# Os09g0535900, Os09g0535900 protein in Oryza sativa

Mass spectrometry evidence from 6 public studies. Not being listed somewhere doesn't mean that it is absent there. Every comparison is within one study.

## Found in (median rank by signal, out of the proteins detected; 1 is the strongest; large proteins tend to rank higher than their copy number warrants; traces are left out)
  shoot: no. 650 of 4300 (1 study)
  shoot (Oryza sativa with Rhizoctonia solani): no. 690 of 4300 (1 study)
  leaf: no. 1300 of 7700 (4 studies, 660 to 1700)
  seedling: no. 1500 of 4200 (1 study)

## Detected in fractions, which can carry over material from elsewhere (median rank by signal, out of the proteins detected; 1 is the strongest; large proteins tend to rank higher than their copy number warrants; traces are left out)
  shoot, extracellular vesicles: no. 280 of 3900 (1 study)
  shoot, extracellular vesicles (Oryza sativa with Rhizoctonia solani): no. 340 of 3300 (1 study)